# Clcc1, Chloride channel CLIC-like protein 1 in Rattus norvegicus [Q9WU61]

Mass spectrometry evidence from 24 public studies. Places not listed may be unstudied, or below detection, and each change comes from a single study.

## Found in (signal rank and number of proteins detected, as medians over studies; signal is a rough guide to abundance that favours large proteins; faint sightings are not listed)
* spermatids [no. 1200 of 4200 (1 study)]
* R28 cells [no. 1300 of 4200 (1 study)]
* spermatocytes [no. 1600 of 4300 (1 study)]
* Sertoli cells [no. 1600 of 4400 (1 study)]
* RCS cells [no. 1600 of 3400 (1 study)]
* lateral septum [no. 1800 of 3800 (1 study)]
* neurointermediate lobe of pituitary [no. 2800 of 7400 (2 studies, 2400 to 3300)]
* spinal cord [no. 2700 of 6200 (3 studies, 2200 to 2800)]
* hippocampus [no. 3200 of 8000 (3 studies, 3100 to 4300)]
* INS-1E cells [no. 3700 of 10000 (1 study)]
* INS-1 832/13 cells [no. 2200 of 3200 (1 study)]
* heart [no. 3200 of 6700 (1 study)]
* glomerulus [no. 3400 of 6200 (1 study)]
* cardiomyocytes [no. 3000 of 4700 (2 studies, 2800 to 3200)]
* kidney tubules [no. 3400 of 5900 (1 study)]
* bone marrow mesenchymal stromal cells [no. 3800 of 7300 (1 study)]
* right atrium [no. 3700 of 5700 (1 study)]
* left atrium [no. 3700 of 5600 (1 study)]
* cultured neuronal cells [no. 3900 of 6300 (1 study)]

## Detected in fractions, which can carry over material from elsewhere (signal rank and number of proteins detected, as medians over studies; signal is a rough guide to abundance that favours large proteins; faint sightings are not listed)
* L6 myoblasts, membranes [no. 480 of 6200 (1 study)]
* INS-1E cells, membranes [no. 2300 of 9300 (1 study)]

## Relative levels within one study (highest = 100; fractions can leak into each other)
* fractions of INS-1E cells: membranes 100, whole 55, nucleus 28

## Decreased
* angiotumoroids of primary rat breast tumor cells co-cultured with adipose-derived microvascular fragments in low-attachment culture vs spheroids of primary rat breast tumor cells grown in low-attachment culture | angiotumoroid (tumor cells plus microvascular fragments) vs tumor cell spheroid | 1.9x (n=4)
* membrane-enriched fraction of rat L6 myoblast cell line differentiated into myotubes | 3 days of differentiation vs undifferentiated myoblasts | 1.6x (n=3)
* membrane-enriched fraction of rat L6 myoblast cell line differentiated into myotubes | 7-day myotubes vs undifferentiated myoblasts | 2x (n=3)

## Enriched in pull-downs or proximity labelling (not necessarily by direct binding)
* streptavidin pull-downs of pacSph-labelled sphingolipid-protein complexes from Sgpl1-knockout rat Ins1E cells | UV crosslinking vs no UV, after pacSph labelling | 3.8x (n=4, technical repeats)

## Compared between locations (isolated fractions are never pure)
* Rattus norvegicus INS-1E cells | membrane fraction vs total lysate | 1.5x higher (n=3)
* Rattus norvegicus INS-1E cells | nucleus vs total lysate | 2.1x lower (n=3)